## TG 64:16

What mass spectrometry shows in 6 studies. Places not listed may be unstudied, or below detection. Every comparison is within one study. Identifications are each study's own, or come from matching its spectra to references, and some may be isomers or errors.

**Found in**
• blood plasma (Homo sapiens) | 1 study
• dorsal root ganglion (Mus musculus) | 1 study
• sciatic nerve (Mus musculus) | 1 study
• blood plasma (Mus musculus) | 1 study
• retina (Mus musculus) | 1 study
• cerebral cortex (Mus musculus) | 1 study
• liver (Mus musculus) | 1 study
• kidney (Mus musculus) | 1 study

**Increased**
• high-fat diet vs control diet, at 16 weeks [blood plasma of male C57BL/6 mice]: 5.9× (n=10)
• high-fat diet vs control diet, at 24 weeks [blood plasma of male C57BL/6 mice]: 8.8× (n=8)

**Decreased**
• diet reversal to 10% fat vs continued high-fat diet, at 24 weeks [blood plasma of male C57BL/6 mice]: 2.6× (n=8)
• diet reversal to 10% fat vs continued high-fat diet, both with streptozotocin, at 24 weeks [blood plasma of male C57BL/6 mice]: 3.2× (n=9)
• lauric acid-rich diet vs normal chow, both with vehicle [plasma of female mice with experimental autoimmune encephalomyelitis]: 38× (n=9)